yjhU (Uncharacterized transcriptional regulator YjhU) in Escherichia coli [P39356]

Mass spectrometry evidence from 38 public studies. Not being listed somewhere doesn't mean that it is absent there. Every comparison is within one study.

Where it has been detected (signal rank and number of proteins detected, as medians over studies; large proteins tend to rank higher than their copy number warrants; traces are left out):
- cultured cells: #1100 of 2100 (32 studies, middle half 900 to 1200)
- cultured cells (Escherichia coli with Escherichia virus T7): #1300 of 2700 (1 study)
- cultured cells (Escherichia coli with Escherichia phage hildybeyeler): #1300 of 2400 (1 study)
- biofilm: #1400 of 2400 (1 study)

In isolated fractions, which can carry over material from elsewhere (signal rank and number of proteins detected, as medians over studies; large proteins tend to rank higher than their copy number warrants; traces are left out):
- cultured cells, ribosomes: #81 of 660 (1 study)
- cultured cells, insoluble fraction: #160 of 1100 (1 study)

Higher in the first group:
- periplasmic hGH production (DsbA signal peptide) vs empty vector, in Escherichia coli W3110 Δrha cells carrying a rhamnose-inducible expression vector, grown in LB: 1.8x (n=3)
- periplasmic hGH production (PhoA signal peptide) vs empty vector, in Escherichia coli W3110 Δrha cells carrying a rhamnose-inducible expression vector, grown in LB: 2x (n=3)
- lon E240K suppressor vs rnpA49 parent, both at 40 C, in Escherichia coli K-12 MG1655 cultures: 1.4x (n=2)
- 5x rnpA49 amplification vs rnpA49 parent, both at 40 C, in Escherichia coli K-12 MG1655 cultures: 1.5x (n=2)
- evolved K4Me2 vs K4e parental strain, in engineered formatotrophic Escherichia coli K4 strains: 1.7x (n=3)

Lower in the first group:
- editing-deficient IleRS vs wild-type IleRS, both with clpB deletion and valine added, in Escherichia coli K-12 cells: 2x (n=4)
- editing-deficient IleRS vs wild-type IleRS, both with clpB deletion and norvaline added, in Escherichia coli K-12 cells: 1.9x (n=4)
- valine added vs no addition, editing-deficient IleRS with clpB deletion, in Escherichia coli K-12 cells: 2.2x (n=4)
- norvaline added vs no addition, editing-deficient IleRS with clpB deletion, in Escherichia coli K-12 cells: 2.2x (n=4); this study has 2 more such comparisons
- hfq deletion vs wild type, in Escherichia coli K-12 MG1655 cells grown in Gutnick minimal medium and nitrogen-starved for 24 h: 1.8x (n=3)